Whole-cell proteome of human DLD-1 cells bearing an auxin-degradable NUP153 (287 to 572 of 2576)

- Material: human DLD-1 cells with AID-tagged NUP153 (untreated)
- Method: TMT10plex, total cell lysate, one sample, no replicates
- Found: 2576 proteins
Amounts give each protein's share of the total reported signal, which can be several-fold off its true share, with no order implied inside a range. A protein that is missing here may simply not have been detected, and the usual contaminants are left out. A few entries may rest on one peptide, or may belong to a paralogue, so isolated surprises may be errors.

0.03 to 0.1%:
- ABCE1
- ACAA1
- ACAA2
- ACADVL
- ACAT1
- ACIN1
- ACO2
- ACTB
- ACTN1
- ACTR2
- ACTR3
- AFG3L2
- AHSA1
- AIFM1
- AIMP1
- ALDH7A1
- ANP32A
- ANP32B
- AP2B1
- APEX1
- API5
- ARCN1
- ARPC1B
- ARPC2
- ARPC3
- ASPH
- ATP6V1A
- BANF1
- BCLAF1
- BSG
- BUB3
- C1QBP
- CALU
- CAPNS1
- CAPRIN1
- CAPZA1
- CAST
- CBX5
- CCAR2
- CCDC47
- CDC42
- CDH1
- CGN
- CNBP
- CNDP2
- CNN2
- COPA
- COPB1
- COPB2
- CORO1A
- CRYZ
- CSDE1
- CTNNB1
- DAZAP1
- DDOST
- DDX21
- DDX39B
- DDX3X
- DDX46
- DEK
- DLD
- DLST
- DNM2
- EDF1
- EEA1
- EEF1B2
- EFTUD2
- EIF2A
- EIF2AK2
- EIF2S2
- EIF3B
- EIF3C
- EIF4A3
- EIF4G1
- EIF4G2
- EIF4H
- EIF5B
- EIF6
- ELAVL1
- EPB41L2
- EPCAM
- EPS8L2
- ESYT1
- ETFA
- FABP5
- FARSB
- FBL
- FKBP3
- FKBP4
- FUBP1
- FUBP3
- FUS
- GDI2
- GFPT1
- GNL3
- GOT2
- GSN
- GTF2I
- H1-4
- H2AZ1
- HADH
- HADHA
- HADHB
- HDGF
- HDLBP
- HMGB2
- HMGB3
- HNRNPH3
- HNRNPUL2
- HSD17B10
- HUWE1
- ILF2
- IPO7
- IQGAP1
- ITGA6
- ITGB1
- ITGB4
- KIF5B
- KTN1
- LAP3
- LASP1
- LIMA1
- LMAN1
- LMAN2
- LMO7
- LRRC59
- MAPRE1
- MCM2
- MCM4
- MCM5
- MCM6
- MISP
- MYH10
- MYL12B
- MYO1B
- MYO1C
- MYO6
- NACA
- NAP1L1
- NHERF1
- NOC2L
- NOLC1
- NOP56
- NSF
- NSUN2
- NUDT21
- NUMA1
- NUP93
- PABPC4
- PCBP2
- PDAP1
- PDLIM1
- PDLIM5
- PFKP
- PKP2
- PKP3
- PLS3
- PLXNB2
- PNPT1
- PPID
- PPIF
- PPP2R1A
- PRMT1
- PRPF19
- PRPF40A
- PRPF6
- PRPF8
- PSMA1
- PSMA2
- PSMA3
- PSMA4
- PSMA5
- PSMA7
- PSMB1
- PSMC1
- PSMC2
- PSMC3
- PSMC4
- PSMC5
- PSMC6
- PSMD3
- PSMD7
- PSPC1
- PUF60
- PYCR1
- QARS1
- RAB1A
- RAB1B
- RALY
- RANBP1
- RANBP2
- RANGAP1
- RBM14
- RBM25
- RBMX
- RCC2
- RCN1
- RNH1
- ROCK2
- RPA1
- RPL14
- RPL21
- RPL27A
- RPL29
- RPL31
- RPL35A
- RPL37A
- RPL9
- RPLP1
- RPN2
- RPS14
- RPS17
- RPS20
- RPS21
- RPS23
- RPS26
- RPS27A
- RPS28
- RSL1D1
- RTCB
- RTRAF
- SART3
- SEPTIN2
- SEPTIN7
- SERPINH1
- SF1
- SF3A1
- SF3B1
- SF3B2
- SF3B3
- SGPL1
- SLC12A2
- SLC1A5
- SMARCA5
- SMC1A
- SMC2
- SMC3
- SMC4
- SMCHD1
- SNRPA1
- SNRPD2
- SNRPF
- SNU13
- SOD1
- SRP9
- SRRM2
- SRRT
- SRSF6
- SRSF7
- SRSF9
- SSBP1
- STAT1
- STRAP
- STUB1
- SUB1
- SYNCRIP
- TAF15
- TARDBP
- TCOF1
- THRAP3
- TJP1
- TJP2
- TMOD3
- TMPO
- TNPO1
- TOP1
- TOP2A
- TPP2
- TPR
- TPT1
- TRA2B
- TUBB4B
- TXNL1
- U2AF2
- UBR4
- UPF1
- USO1
- USP14
- USP5
- USP7
- VAPA
- VAPB
- VDAC3
- WARS1
- XRN2
- YWHAB